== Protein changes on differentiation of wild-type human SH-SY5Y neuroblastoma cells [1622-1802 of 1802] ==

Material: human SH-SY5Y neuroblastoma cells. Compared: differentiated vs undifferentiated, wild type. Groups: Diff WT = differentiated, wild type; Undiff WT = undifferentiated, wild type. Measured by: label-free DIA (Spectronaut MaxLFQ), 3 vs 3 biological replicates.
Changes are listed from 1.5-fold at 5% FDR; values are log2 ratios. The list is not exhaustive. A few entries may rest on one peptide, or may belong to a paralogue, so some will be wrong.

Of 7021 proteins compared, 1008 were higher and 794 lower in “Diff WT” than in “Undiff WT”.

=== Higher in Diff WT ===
CSNK1E (Casein kinase I isoform epsilon); +0.7
MED6 (Mediator of RNA polymerase II transcription subunit 6); +0.7
PRKAB1 (5'-AMP-activated protein kinase subunit beta-1); +0.7
BLOC1S3 (Biogenesis of lysosome-related organelles complex 1 subunit 3); +0.7
PPT2 (Isoform of Q9UMR5, HCG1999928, isoform CRA_a); +0.7
PPP3CB (Serine/threonine-protein phosphatase 2B catalytic subunit beta isoform); +0.7
PGAP1 (GPI inositol-deacylase); +0.7
DERL2 (Derlin-2); +0.7
SCARB2 (Lysosome membrane protein 2); +0.7
CRTC3 (CREB-regulated transcription coactivator 3); +0.7
CD59 (CD59 glycoprotein); +0.7
GNS (N-acetylglucosamine-6-sulfatase); +0.7
NR2F1 (COUP transcription factor 1); +0.7
FMC1 (Protein FMC1 homolog); +0.7
STK38 (Serine/threonine-protein kinase 38); +0.7
CHP1 (Calcineurin B homologous protein 1); +0.7
GPAA1 (GPI-anchor transamidase component GPAA1); +0.7
C1orf198 (Uncharacterized protein C1orf198); +0.7
EI24 (Etoposide-induced protein 2.4 homolog); +0.7
FLYWCH2 (FLYWCH family member 2); +0.7
FUCA2 (Plasma alpha-L-fucosidase); +0.7
DUSP23 (Dual specificity protein phosphatase 23); +0.7
CDKN2A (Cyclin-dependent kinase inhibitor 2A); +0.7
CAMKK2 (Calcium/calmodulin-dependent protein kinase kinase 2); +0.7
ARMCX1 (Armadillo repeat-containing X-linked protein 1); +0.7
SLC25A24 (Mitochondrial adenyl nucleotide antiporter SLC25A24); +0.7
ATPAF2 (ATP synthase mitochondrial F1 complex assembly factor 2); +0.7
GALNT2 (Polypeptide N-acetylgalactosaminyltransferase 2); +0.7
ANKS1A (Ankyrin repeat and SAM domain-containing protein 1A); +0.7
HID1 (Protein HID1); +0.7
HMGXB4 (HMG domain-containing protein 4); +0.7
ZNF618 (Zinc finger protein 618); +0.7
PGS1 (CDP-diacylglycerol--glycerol-3-phosphate 3-phosphatidyltransferase, mitochondrial); +0.7
ZC2HC1A (Zinc finger C2HC domain-containing protein 1A); +0.7
NES (Nestin); +0.7
ARMC8 (Armadillo repeat-containing protein 8); +0.7
CASP6 (Caspase-6); +0.7
NCOA2 (Nuclear receptor coactivator 2); +0.7
FAM177A1 (Protein FAM177A1); +0.7
LRP6 (Low-density lipoprotein receptor-related protein 6); +0.7
EXTL2 (Exostosin-like 2); +0.7
RIPK1 (Receptor-interacting serine/threonine-protein kinase 1); +0.7
SCAP (Sterol regulatory element-binding protein cleavage-activating protein); +0.7
SURF4 (Surfeit locus protein 4); +0.7
STMN2 (Stathmin-2); +0.7
SLC35B4 (Nucleotide sugar transporter SLC35B4); +0.7
PIGK (GPI-anchor transamidase); +0.7
RIC8A (Chaperone Ric-8A); +0.7
DGUOK (Deoxyguanosine kinase, mitochondrial); +0.7
UQCRC1 (Cytochrome b-c1 complex subunit 1, mitochondrial); +0.7
GSK3A (Glycogen synthase kinase-3 alpha); +0.7
DNAJC19 (Mitochondrial import inner membrane translocase subunit TIM14); +0.7
GALNS (N-acetylgalactosamine-6-sulfatase); +0.7
ARHGEF40 (Rho guanine nucleotide exchange factor 40); +0.7
PDZRN3 (E3 ubiquitin-protein ligase PDZRN3); +0.7
CCNY (Cyclin-Y); +0.7
DPY30 (Protein dpy-30 homolog); +0.7
CDS2 (Phosphatidate cytidylyltransferase 2); +0.7
CNRIP1 (CB1 cannabinoid receptor-interacting protein 1); +0.7
UBE2F (NEDD8-conjugating enzyme UBE2F); +0.7
MAB21L2 (Protein mab-21-like 2); +0.7
TRIO (Triple functional domain protein); +0.7
LRRC57 (Leucine-rich repeat-containing protein 57); +0.7
TMSB15A/TMSB15B (Thymosin beta-15A); +0.7
FKBP9 (Peptidyl-prolyl cis-trans isomerase FKBP9); +0.7
ASAP1 (Arf-GAP with SH3 domain, ANK repeat and PH domain-containing protein 1); +0.7
PAFAH1B3 (Platelet-activating factor acetylhydrolase IB subunit alpha1); +0.7
CSNK2A2 (Casein kinase II subunit alpha'); +0.7
NPEPPS (Puromycin-sensitive aminopeptidase); +0.7
TOR1A (Torsin-1A); +0.7
GIT2 (ARF GTPase-activating protein GIT2); +0.7
TBCB (Tubulin-folding cofactor B); +0.7
PPP6R2 (Serine/threonine-protein phosphatase 6 regulatory subunit 2); +0.7
AFAP1 (Actin filament-associated protein 1); +0.7
CLMN (Calmin); +0.7
GRAMD1A (Protein Aster-A); +0.7
HEXA (Beta-hexosaminidase subunit alpha); +0.7
BOD1 (Biorientation of chromosomes in cell division protein 1); +0.7
CISD1 (CDGSH iron-sulfur domain-containing protein 1); +0.7
CMAS (N-acylneuraminate cytidylyltransferase); +0.7
CADM1 (Cell adhesion molecule 1); +0.7
NUDT11 (Diphosphoinositol polyphosphate phosphohydrolase 3-beta); +0.7
MOGS (Mannosyl-oligosaccharide glucosidase); +0.7
ATP6V1G2 (V-type proton ATPase subunit G 2); +0.7
PICK1 (PRKCA-binding protein); +0.7
FN3K (Fructosamine-3-kinase); +0.7
LGALS3BP (Galectin-3-binding protein); +0.7
CAMLG (Guided entry of tail-anchored proteins factor CAMLG); +0.7
ATOX1 (Copper transport protein ATOX1); +0.7
MARCKSL1 (MARCKS-related protein); +0.7
SH3BGRL3 (SH3 domain-binding glutamic acid-rich-like protein 3); +0.7
GYG1 (Glycogenin-1); +0.7
SGSH (N-sulphoglucosamine sulphohydrolase); +0.7
ZNF219 (Zinc finger protein 219); +0.6
WIPI2 (WD repeat domain phosphoinositide-interacting protein 2); +0.6
APOO (MICOS complex subunit MIC26); +0.6
NR2C2 (Nuclear receptor subfamily 2 group C member 2); +0.6
DNAJC13 (DnaJ homolog subfamily C member 13); +0.6
ZCCHC8 (Zinc finger CCHC domain-containing protein 8); +0.6
RAB3D (Ras-related protein Rab-3D); +0.6
HSD17B8 ((3R)-3-hydroxyacyl-CoA dehydrogenase); +0.6
GNA13 (Guanine nucleotide-binding protein subunit alpha-13); +0.6
STAU2 (Double-stranded RNA-binding protein Staufen homolog 2); +0.6
COMT (Catechol O-methyltransferase); +0.6
WIPF2 (WAS/WASL-interacting protein family member 2); +0.6
BLOC1S2 (Biogenesis of lysosome-related organelles complex 1 subunit 2); +0.6
PLCB4 (1-phosphatidylinositol 4,5-bisphosphate phosphodiesterase beta-4); +0.6
TENM4 (Teneurin-4); +0.6
SGF29 (SAGA-associated factor 29); +0.6
BRD9 (Bromodomain-containing protein 9); +0.6
DDHD1 (Phospholipase DDHD1); +0.6
SRR (Serine racemase); +0.6
STMN1 (Stathmin); +0.6
ANK2 (Ankyrin-2); +0.6
UBE3A (Ubiquitin-protein ligase E3A); +0.6
ALG11 (GDP-Man:Man(3)GlcNAc(2)-PP-Dol alpha-1,2-mannosyltransferase); +0.6
STAM2 (Signal transducing adapter molecule 2); +0.6
ATP2B1 (Plasma membrane calcium-transporting ATPase 1); +0.6
UBE2A (Ubiquitin-conjugating enzyme E2 A); +0.6
NFIA (Nuclear factor 1 A-type); +0.6
MFSD10 (Major facilitator superfamily domain-containing protein 10); +0.6
PCBP3 (Isoform of P57721, Poly(rC)-binding protein 3); +0.6
MPLKIP (M-phase-specific PLK1-interacting protein); +0.6
PPP1R11 (E3 ubiquitin-protein ligase PPP1R11); +0.6
TMED9 (Transmembrane emp24 domain-containing protein 9); +0.6
TMEM259 (Membralin); +0.6
LZIC (Protein LZIC); +0.6
PCF11 (Pre-mRNA cleavage complex 2 protein Pcf11); +0.6
IRF2BPL (Probable E3 ubiquitin-protein ligase IRF2BPL); +0.6
MOXD1 (DBH-like monooxygenase protein 1); +0.6
PCBD2 (Pterin-4-alpha-carbinolamine dehydratase 2); +0.6
RALY (RNA-binding protein Raly); +0.6
MFF (Mitochondrial fission factor); +0.6
SMAP1 (Stromal membrane-associated protein 1); +0.6
PRAME (Melanoma antigen preferentially expressed in tumors); +0.6
RALGAPB (Ral GTPase-activating protein subunit beta); +0.6
EPN1 (Epsin-1); +0.6
UBTF (Nucleolar transcription factor 1); +0.6
MED20 (Mediator of RNA polymerase II transcription subunit 20); +0.6
DESI1 (Desumoylating isopeptidase 1); +0.6
ZNF316 (Zinc finger protein 316); +0.6
ELMO2 (Engulfment and cell motility protein 2); +0.6
BACC1 (BPTF-associated chromatin complex component 1); +0.6
PGLS (6-phosphogluconolactonase); +0.6
CIRBP (Cold-inducible RNA-binding protein); +0.6
GRK2 (Beta-adrenergic receptor kinase 1); +0.6
PIGS (GPI-anchor transamidase component PIGS); +0.6
SGTB (Small glutamine-rich tetratricopeptide repeat-containing protein beta); +0.6
PCIF1 (mRNA (2'-O-methyladenosine-N(6)-)-methyltransferase); +0.6
CHD3 (Chromodomain-helicase-DNA-binding protein 3); +0.6
XPNPEP1 (Xaa-Pro aminopeptidase 1); +0.6
HSPA13 (Heat shock 70 kDa protein 13); +0.6
CKAP4 (Cytoskeleton-associated protein 4); +0.6
ALG2 (Alpha-1,3/1,6-mannosyltransferase ALG2); +0.6
CTSA (Lysosomal protective protein); +0.6
DUSP3 (Dual specificity protein phosphatase 3); +0.6
MTMR2 (Phosphatidylinositol-3,5-bisphosphate 3-phosphatase MTMR2); +0.6
TMED8 (Protein TMED8); +0.6
TMEM9 (Proton-transporting V-type ATPase complex assembly regulator TMEM9); +0.6
UBLCP1 (Ubiquitin-like domain-containing CTD phosphatase 1); +0.6
LAMC1 (Laminin subunit gamma-1); +0.6
HLCS (Biotin--protein ligase); +0.6
ODR4 (Protein odr-4 homolog); +0.6
PITHD1 (PITH domain-containing protein 1); +0.6
R3HCC1 (R3H and coiled-coil domain-containing protein 1); +0.6
CDIPT (CDP-diacylglycerol--inositol 3-phosphatidyltransferase); +0.6
INTS2 (Integrator complex subunit 2); +0.6
DIAPH1 (Protein diaphanous homolog 1); +0.6
MAVS (Mitochondrial antiviral-signaling protein); +0.6
RING1 (E3 ubiquitin-protein ligase RING1); +0.6
SLC35F2 (Solute carrier family 35 member F2); +0.6
GOSR2 (Golgi SNAP receptor complex member 2); +0.6
RETREG2 (Reticulophagy regulator 2); +0.6
SVIL (Supervillin); +0.6
TBC1D17 (TBC1 domain family member 17); +0.6
POR (NADPH--cytochrome P450 reductase); +0.6
INTS7 (Integrator complex subunit 7); +0.6
ERC1 (Isoform of Q8IUD2, ELKS/Rab6-interacting/CAST family member 1); +0.6
VPS39 (Vam6/Vps39-like protein); +0.6
NRF1 (Nuclear respiratory factor 1); +0.6

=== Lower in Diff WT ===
CMSS1 (Protein CMSS1); -0.6